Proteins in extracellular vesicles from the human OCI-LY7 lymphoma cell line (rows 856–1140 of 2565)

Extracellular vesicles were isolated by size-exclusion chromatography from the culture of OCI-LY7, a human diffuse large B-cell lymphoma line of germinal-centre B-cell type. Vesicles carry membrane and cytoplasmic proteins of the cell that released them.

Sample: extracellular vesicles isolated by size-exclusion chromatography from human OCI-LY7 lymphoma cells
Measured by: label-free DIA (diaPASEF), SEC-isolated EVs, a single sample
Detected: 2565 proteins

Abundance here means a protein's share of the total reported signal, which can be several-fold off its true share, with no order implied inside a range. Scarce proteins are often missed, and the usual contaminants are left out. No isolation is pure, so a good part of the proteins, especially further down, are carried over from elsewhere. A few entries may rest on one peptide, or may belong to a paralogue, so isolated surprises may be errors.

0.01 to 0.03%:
ABCC1	usual location: cell membrane and basolateral cell membrane
ABRACL
ADAM10	usual location: cell membrane and Golgi
ADH5	usual location: cytoplasm
AGFG1	usual location: nucleus and cytoplasmic vesicle
AKR1B1	usual location: cytoplasm
AMDHD2
ANGPTL6	usual location: secreted
ANP32B	usual location: nucleus and cytoplasm
AP2A1	usual location: cell membrane and membrane
APEH	usual location: cytoplasm
APLP2	usual location: cell membrane and nucleus
APP	usual location: cell membrane and membrane
ARHGAP1	usual location: cytoplasm
ARHGAP9
ARHGDIA	usual location: cytoplasm
ARHGEF1	usual location: cytoplasm and membrane
ARL3	usual location: Golgi and cytoplasm
ARPC1B	usual location: cytoplasm and cytoskeleton
ATG3	usual location: cytoplasm
ATG4B	usual location: cytoplasm and cytosol
ATP2B1	usual location: cell membrane and basolateral cell membrane
ATP2C1	usual location: Golgi
ATP5MG	usual location: mitochondrion
ATP6V1D	usual location: membrane and cytoplasmic vesicle
ATP6V1E1	usual location: apical cell membrane and cytoplasmic vesicle
ATXN10	usual location: cytoplasm and perinuclear region
BAG2
BAZ1B	usual location: nucleus
BMP3	usual location: secreted
BRIX1	usual location: nucleus and nucleolus
BTF3	usual location: cytoplasm and nucleus
C3	usual location: secreted and cell surface
CAB39	usual location: cytoplasm
CALM1/CALM2/CALM3	usual location: cytoplasm and cytoskeleton
CARS1	usual location: cytoplasm
CD47	usual location: cell membrane
CD69	usual location: cell membrane
CDCA8	usual location: nucleus and nucleolus
CDK2	usual location: cytoplasm and cytoskeleton
CDK5	usual location: cytoplasm and nucleus
CDK5RAP3	usual location: endoplasmic reticulum and cytoplasm
CHD4	usual location: nucleus and cytoplasm
CHMP4B	usual location: cytoplasm and cytosol
CKAP5	usual location: cytoplasm and cytoskeleton
CMTM6	usual location: cell membrane and early endosome membrane
CNOT10	usual location: cytoplasm and nucleus
COLEC10	usual location: secreted and Golgi
COMT	usual location: cytoplasm and cell membrane
COPA	usual location: cytoplasm and Golgi
COPG2	usual location: cytoplasm and cytosol
CORO1B	usual location: cytoplasm and cytoskeleton
CORO1C	usual location: cell membrane and cell projection
CS	usual location: mitochondrion
CSNK2A2	usual location: nucleus and cytoplasm
CTPS2
CUTA
CYCS	usual location: mitochondrion
CYTH3/CYTH1/CYTH2/…	usual location: cytoplasm and cytosol
DAAM1	usual location: cytoplasm and cytoskeleton
DBI	usual location: endoplasmic reticulum and Golgi
DCTD
DCTN1	usual location: cytoplasm and cytoskeleton
DDOST	usual location: endoplasmic reticulum
DDX21	usual location: nucleus and nucleolus
DDX5	usual location: nucleus and nucleolus
DDX6	usual location: cytoplasm and p-body
DERA	usual location: cytoplasm and cytoplasmic granule
DHX36	usual location: nucleus and cytoplasm
DIP2B	usual location: cell projection and dendrite
DKC1	usual location: nucleus and nucleolus
DLG1	usual location: cell membrane and basolateral cell membrane
DNAJC13	usual location: early endosome and early endosome membrane
DNAJC7	usual location: cytoplasm and nucleus
DRG1	usual location: nucleus and cytoplasm
DYNLL2	usual location: cytoplasm and cytoskeleton
EIF3G	usual location: cytoplasm and nucleus
EIF3L	usual location: cytoplasm
EIF3M	usual location: cytoplasm
EIF4G1	usual location: cytoplasm and nucleus
EIF5	usual location: cytoplasm
ELMO1	usual location: cytoplasm and cell membrane
ELP1	usual location: cytoplasm and nucleus
EML2	usual location: cytoplasm and cytoskeleton
ERP44	usual location: endoplasmic reticulum
EXOSC5	usual location: nucleus and nucleolus
FBXO7	usual location: cytoplasm and nucleus
FKBP4	usual location: cytoplasm and cytosol
FLNA	usual location: cytoplasm and cell cortex
FRMD3	usual location: membrane
G3BP1	usual location: cytoplasm and cytosol
GALNT5	usual location: Golgi
GANAB	usual location: endoplasmic reticulum and Golgi
GGH	usual location: secreted and extracellular space
GIT2
GMPPB	usual location: cytoplasm
GNB4
GNE	usual location: cytoplasm and cytosol
GOLPH3	usual location: Golgi and mitochondrion
GRK2	usual location: cytoplasm and cell membrane
GSPT2	usual location: cytoplasm
GSTM1	usual location: cytoplasm
GSTM2	usual location: cytoplasm
H2AC21	usual location: nucleus and chromosome
HAL
HAPLN1	usual location: secreted and extracellular space
HK1	usual location: mitochondrion and cytoplasm
HLA-A	usual location: cell membrane and endoplasmic reticulum
HLA-DQB1	usual location: cell membrane and endoplasmic reticulum
HNRNPA3	usual location: nucleus
HNRNPK	usual location: cytoplasm and nucleus
HNRNPUL1	usual location: nucleus
HP1BP3	usual location: nucleus and chromosome
HPRT1	usual location: cytoplasm
HSPBP1
HUWE1	usual location: cytoplasm and nucleus
IDI1	usual location: peroxisome
IFT25	usual location: cell projection and cilium
IGHD	usual location: secreted and cell membrane
ILKAP	usual location: cytoplasm
IMPDH2	usual location: cytoplasm and nucleus
JAK1	usual location: endomembrane system
KHSRP	usual location: nucleus and cytoplasm
LAT2	usual location: cell membrane
LGALS3	usual location: cytoplasm and nucleus
LGALS3BP	usual location: secreted and extracellular space
LGALS7	usual location: cytoplasm and nucleus
LGALSL
LMAN1	usual location: endoplasmic reticulum and Golgi
LRIG1	usual location: cell membrane
LRRC57	usual location: membrane
LSM12	usual location: cytoplasm
LSM5	usual location: nucleus
LTA4H	usual location: cytoplasm
LTBP4	usual location: secreted and extracellular space
LY86	usual location: secreted and extracellular space
MACF1	usual location: cytoplasm and cytoskeleton
MAN2A1	usual location: Golgi
ME1	usual location: cytoplasm
MEP1A	usual location: membrane
MOB3A
NAA50	usual location: cytoplasm and nucleus
NACA	usual location: cytoplasm and nucleus
NADSYN1
NAMPT	usual location: nucleus and cytoplasm
NAPA	usual location: cell membrane
NAPG	usual location: membrane and Golgi
NBEAL2	usual location: endoplasmic reticulum
NCAPH	usual location: nucleus and cytoplasm
NEDD8	usual location: nucleus
NMT1	usual location: cytoplasm and cytosol
NPEPPS	usual location: cytoplasm and cytosol
NPTN	usual location: cell membrane and postsynaptic density
NUDT21	usual location: nucleus and cytoplasm
NUDT5	usual location: nucleus
NUP93	usual location: nucleus and nuclear pore complex
OGA	usual location: nucleus and cytoplasm
OGN	usual location: secreted and extracellular space
OLFML3	usual location: secreted
P4HB	usual location: endoplasmic reticulum and melanosome
PAFAH1B3	usual location: cytoplasm
PARG	usual location: nucleus and cytoplasm
PCBP2	usual location: nucleus and cytoplasm
PCYT2
PDXP	usual location: cytoplasm and cytosol
PEA15	usual location: cytoplasm
PEPD
PERP	usual location: cell junction and desmosome
PFDN2	usual location: nucleus and cytoplasm
PFKL	usual location: cytoplasm
PITPNB	usual location: Golgi and endoplasmic reticulum
PLEC	usual location: cytoplasm and cytoskeleton
PLSCR3	usual location: mitochondrion and nucleus
PLXDC2	usual location: membrane
POLR2A	usual location: nucleus and cytoplasm
PPAT
PPM1B	usual location: cytoplasm and cytosol
PPP5C	usual location: nucleus and cytoplasm
PRC1	usual location: nucleus and cytoplasm
PRMT5	usual location: cytoplasm and nucleus
PRP4K	usual location: nucleus and chromosome
PRPF38A	usual location: nucleus
PRPSAP2
PSAPL1	usual location: secreted
PSMC2	usual location: cytoplasm
PSMC4	usual location: cytoplasm and nucleus
PSMC5	usual location: cytoplasm and nucleus
PSMC6	usual location: cytoplasm and nucleus
PSMD10	usual location: cytoplasm and nucleus
PSMD13
PSMD7
PSMG1	usual location: cytoplasm and endoplasmic reticulum
PSMG2	usual location: nucleus
PSMG4
PTPA	usual location: cytoplasm and nucleus
PTRHD1
RAB27A	usual location: membrane and melanosome
RABGAP1L	usual location: cytoplasmic vesicle and early endosome
RABGGTB
RALB	usual location: cell membrane and midbody
RAP2C	usual location: cytoplasm and recycling endosome membrane
RAPGEF6	usual location: cytoplasm and cell membrane
RBMX	usual location: nucleus
RFC4	usual location: nucleus
RMND5A	usual location: nucleus and nucleoplasm
RNASE4	usual location: secreted
RPF2	usual location: nucleus and nucleolus
RPL23A	usual location: cytoplasm and nucleus
RPL31	usual location: cytoplasm
RPL35A	usual location: cytoplasm
RPL38	usual location: cytoplasm
RPN1	usual location: endoplasmic reticulum and melanosome
RPS15	usual location: cytoplasm
RPS16	usual location: cytoplasm and nucleus
RPS21	usual location: cytoplasm and cytosol
RPS3A	usual location: cytoplasm and nucleus
RPS6	usual location: cytoplasm and nucleus
RRM2B	usual location: cytoplasm and nucleus
RSU1
S100A12	usual location: secreted and cytoplasm
SCRN1	usual location: cytoplasm
SEC24C	usual location: cytoplasmic vesicle and copii-coated vesicle membrane
SEC31A	usual location: cytoplasm and cytoplasmic vesicle
SF3B3	usual location: nucleus
SFPQ	usual location: nucleus and cytoplasm
SGTA	usual location: cytoplasm and nucleus
SH3BGRL	usual location: cytoplasm and cytosol
SH3BP1	usual location: cell projection and cell junction
SH3PXD2A	usual location: cytoplasm and cell projection
SHOC2	usual location: cytoplasm and nucleus
SLAMF6	usual location: cell membrane
SLC2A1	usual location: cell membrane and melanosome
SLC4A10	usual location: basolateral cell membrane and apical cell membrane
SLC4A2	usual location: apical cell membrane and basolateral cell membrane
SLC4A8	usual location: apical cell membrane and basolateral cell membrane
SLC6A6	usual location: cell membrane
SLC9A1	usual location: cell membrane and basolateral cell membrane
SORL1	usual location: Golgi and endosome membrane
SRM
SRP14	usual location: cytoplasm
SRRT	usual location: nucleus and nucleoplasm
SRSF4	usual location: nucleus
SSB	usual location: nucleus
SSC5D	usual location: secreted and cytoplasm
SSRP1	usual location: nucleus and nucleolus
ST8SIA4	usual location: Golgi and secreted
STK4	usual location: cytoplasm and nucleus
STXBP3	usual location: cytoplasm and cytosol
SUSD3	usual location: cell membrane
TAOK3	usual location: cytoplasm and cell membrane
TATDN1	usual location: nucleus
TBCB	usual location: cytoplasm and cytoskeleton
THOC6	usual location: nucleus
THYN1	usual location: nucleus
TIPRL	usual location: cytoplasm
TM9SF4	usual location: membrane and Golgi
TMC6	usual location: endoplasmic reticulum and Golgi
TMED9	usual location: endoplasmic reticulum and Golgi
TNXB	usual location: secreted and extracellular space
TOMM34	usual location: cytoplasm and mitochondrion
TPM4	usual location: cytoplasm and cytoskeleton
TPT1	usual location: cytoplasm
TREML2	usual location: cell membrane
TRIM28	usual location: nucleus
TSPAN9	usual location: membrane
TUBG1/TUBG2	usual location: cytoplasm and cytoskeleton
TYK2
TYMP
UBA5	usual location: cytoplasm and nucleus
UBE2K	usual location: cytoplasm
UBE2L3	usual location: nucleus and cytoplasm
UBE2Z	usual location: cytoplasm and nucleus
UCHL1	usual location: cytoplasm and endoplasmic reticulum
UNC119B	usual location: cell projection and cilium
UPF2	usual location: cytoplasm and perinuclear region
USP39	usual location: nucleus
USP47	usual location: cytoplasm
USP5	usual location: cytoplasm and stress granule
USP9X	usual location: cytoplasm and cytosol
UTP18	usual location: nucleus and nucleolus
VAMP8	usual location: lysosome and early endosome membrane
WASHC5	usual location: cytoplasm and cytosol
WDR12	usual location: nucleus and nucleolus
WDR77	usual location: nucleus and cytoplasm
ZCCHC3	usual location: cytoplasm